## Mus musculus Tmppe – Transmembrane protein with metallophosphoesterase domain

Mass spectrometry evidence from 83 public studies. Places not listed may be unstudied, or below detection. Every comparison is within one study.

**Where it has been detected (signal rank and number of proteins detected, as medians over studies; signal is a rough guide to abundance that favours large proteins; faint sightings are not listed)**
* heart left ventricle | #1600 of 5100 (1 study)
* liver sinusoidal endothelial cells | #2500 of 6500 (1 study)
* splenic red pulp macrophages | #2600 of 6400 (1 study)
* CD8+ T cells | #2700 of 6600 (4 studies, 1900 to 3300)
* small intestine epithelium | #2300 of 4900 (1 study)
* pancreas | #3000 of 7900 (1 study)
* kidney tubules | #2700 of 6100 (2 studies, 2500 to 2800)
* cultured microglia | #3100 of 7000 (1 study)
* B cells | #3000 of 6000 (1 study)
* morula | #2200 of 3300 (1 study)
* hepatoma cells | #3600 of 8600 (1 study)
* intestinal epithelial cells | #3400 of 7300 (1 study)
* brain endothelial cells | #3000 of 5500 (3 studies, 2600 to 3500)
* kidney glomerulus | #3800 of 8800 (1 study)
* marginal zone B cells | #2900 of 4900 (1 study)
* splenic marginal zone B cells | #2900 of 4900 (1 study)
* CD4+ T cells | #3500 of 7200 (4 studies, 2600 to 5300)
* spleen B cells | #3200 of 5900 (2 studies)
* liver endothelial cells | #2700 of 4100 (1 study)
* peritoneal macrophages | #3600 of 6800 (1 study)
* sperm | #2800 of 4200 (1 study)
* BV-2 cells | #4000 of 8100 (1 study)
* naive CD8+ T cells | #3100 of 4700 (2 studies, 2900 to 3200)
* kidney | #3800 of 7300 (4 studies, 3100 to 5000)
* cerebral cortex | #3800 of 7000 (1 study)
* spermatogonia | #3100 of 4600 (1 study)
* heart | #3700 of 6000 (1 study)
* cytotoxic T cells | #3900 of 6600 (1 study)
* blood myeloid cells | #3700 of 6000 (1 study)
* brain | #4300 of 7900 (4 studies, 3600 to 6300)
* microglia | #4100 of 7000 (1 study)
* hippocampus | #4300 of 7500 (2 studies, 4100 to 4400)
* embryonic stem cells | #4100 of 6800 (3 studies, 3400 to 4200)
* bone marrow-derived macrophages | #4100 of 6200 (3 studies, 3700 to 4600)
* spleen | #4800 of 8300 (3 studies, 4200 to 5400)
* thymus | #4800 of 8000 (1 study)
* Th2 cells | #4600 of 7200 (1 study)
* primary neurons | #5200 of 9200 (1 study)
* striatum | #4800 of 7800 (1 study)
* embryonic fibroblasts | #4800 of 7900 (2 studies, 4200 to 5500)
* bone marrow | #4800 of 7600 (2 studies, 4000 to 5600)
* stomach | #4600 of 7100 (1 study)
* prefrontal cortex | #4400 of 6400 (1 study)
* hematopoietic progenitor cells | #4500 of 6600 (1 study)
* gonadal white adipocytes | #4800 of 7600 (1 study)
* ML-1 cells | #4700 of 7000 (1 study)
* hepatocytes | #4700 of 7100 (2 studies, 4200 to 5200)
* lung | #5000 of 7900 (3 studies, 4200 to 6200)
* hippocampal neurons | #5000 of 8000 (1 study)
* liver | #5100 of 8300 (6 studies, 3600 to 5400)
* thoracic aorta | #5100 of 7900 (1 study)
* glomeruli | #5800 of 9700 (1 study)
* IMG microglial cells | #5000 of 7300 (1 study)
* forebrain | #5100 of 7600 (1 study)
* fibroblasts | #5200 of 7900 (1 study)
* thalamus | #5800 of 8800 (1 study)
* testis | #5900 of 8600 (1 study)

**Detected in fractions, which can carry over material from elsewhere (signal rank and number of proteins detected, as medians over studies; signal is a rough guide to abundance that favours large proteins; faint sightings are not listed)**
* brain microvessels, microvascular fragments | #1600 of 9100 (1 study)

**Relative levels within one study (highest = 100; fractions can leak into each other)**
* liver 100, kidney 97, brain 54

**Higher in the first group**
* primary CD4+ T cells from mice transduced with an empty vector; CD3/CD28 activation for 24 h vs non-stimulated, empty vector: 1.9-fold (n=4)
* primary CD4+ T cells from mice transduced with an empty vector; CD3/CD28 activation for 48 h vs non-stimulated, empty vector: 2-fold (n=4)
* mouse embryonic fibroblasts and early iPSC colonies during reprogramming with Yamanaka factors; CYLD-deficient vs wild-type, day 3 of reprogramming: 1.7-fold (n=3)
* mouse EPP2 pancreatic cancer cells with doxycycline-induced Cas9; Elp3 knockout vs control, both DMSO: 1.5-fold (n=5)
* mouse EPP2 pancreatic cancer cells with doxycycline-induced Cas9; Ctu1 knockout vs control, both with 50 nM rapamycin: 2.1-fold (n=5)
* mouse EPP2 pancreatic cancer cells with doxycycline-induced Cas9; Elp3 knockout vs control, both with 50 nM rapamycin: 2.6-fold (n=5)
* mouse EPP2 pancreatic cancer cells with doxycycline-induced Cas9; 50 nM rapamycin (40 h) vs DMSO in Ctu1 knockout cells: 1.7-fold (n=5)
* mouse EPP2 pancreatic cancer cells with doxycycline-induced Cas9; 50 nM rapamycin (40 h) vs DMSO in Elp3 knockout cells: 1.7-fold (n=5)
* kidney of C57BL/6J mice; 4 weeks vs 1 week of age: 1.6-fold (n=10)
* spleen of C57BL/6J mice; 4 weeks vs 1 week of age: 2.3-fold (n=10)
* in vitro polarised CD4+ T cells from spleen and lymph nodes of mice; HDAC1 knockout vs wild type, under classical Th2 polarisation: 1.4-fold (n=4)

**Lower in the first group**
* primary B cells from mouse lymph nodes, activated in culture; LPS + IL-4 stimulation vs naive: 2-fold (n=3)
* primary B cells from mouse lymph nodes; activated vs naive: 2.3-fold (n=3)
* CD19+ B cells sorted from lymph nodes of adult C57BL/6 mice; LPS and IL-4 (24 h) vs naive: 1.7-fold (n=3)
* splenic CD23+ B cells from mice, purified and stimulated in vitro; TLR9 ligand added vs none, in wild-type B cells stimulated with anti-IgM and anti-CD40: 1.4-fold (n=4)
* splenic CD23+ B cells from mice, purified and stimulated in vitro; TLR9 ligand added vs none, in Rock1 knockout B cells stimulated with anti-IgM and anti-CD40: 1.4-fold (n=4)
* B cells purified from lymph nodes of adult C57BL/6 mice; anti-CD40 (40 h) vs naive: 2.1-fold (n=3)
* B cells purified from lymph nodes of adult C57BL/6 mice; anti-CD40 + IL-4 (40 h) vs naive: 3-fold (n=3)
* B cells purified from lymph nodes of adult C57BL/6 mice; anti-IgM (40 h) vs naive: 3.8-fold (n=3)
* B cells purified from lymph nodes of adult C57BL/6 mice; anti-IgM + anti-CD40 (40 h) vs naive: 4.8-fold (n=3); this study has 2 more such comparisons
* single pre-implantation mouse embryos; CPT1 inhibitor vs none, both under mTOR inhibitor for 5 days: 1.8-fold (n=4)
* CD8+ T cells from wild-type mice; CD3/CD28 stimulation for 48 h vs not stimulated, Foxk1 knockout: 3.7-fold (n=4)
* mouse embryonic stem cells (E14TG2a) differentiated towards epiblast-like cells; 24 h of epiblast-like cell induction vs untreated: 1.5-fold (n=4)
* mouse embryonic stem cells (E14TG2a) differentiated towards epiblast-like cells; 48 h of epiblast-like cell induction vs untreated: 2.6-fold (n=4)
* mouse embryonic stem cells (E14TG2a) differentiated towards epiblast-like cells; 72 h of epiblast-like cell induction vs untreated: 3.2-fold (n=4)
* mouse E14Tg2a embryonic stem cells; 2iL to serum/LIF for 3 days vs 2iL: 1.9-fold (n=3)
* mouse E14Tg2a embryonic stem cells; 2iL to serum/LIF for 7 days vs 2iL: 1.8-fold (n=3)
* mouse embryonic stem cell-derived gastruloids; 72 h vs 0 h: 1.7-fold (n=3)
* mouse embryonic stem cell-derived gastruloids; 96 h vs 0 h: quantified only in 0 h (n=3)
* mouse embryonic stem cell-derived gastruloids; 120 h vs 0 h: quantified only in 0 h (n=3)
* oocytes isolated from mouse ovaries; postnatal day 15 vs day 10: 2.9-fold (n=6)
* superior mesenteric artery of 14-week-old mice; smooth muscle-specific LRP1 knockout vs wild type: quantified only in wild type (n=4)

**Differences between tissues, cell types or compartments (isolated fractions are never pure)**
* Mus musculus; kidney vs brain: 1.8-fold higher (n=2)
* Mus musculus nuclear extract; kidney vs liver, ZT10: 3.8-fold higher (n=3)
* Mus musculus; liver vs brain: 1.8-fold higher (n=2)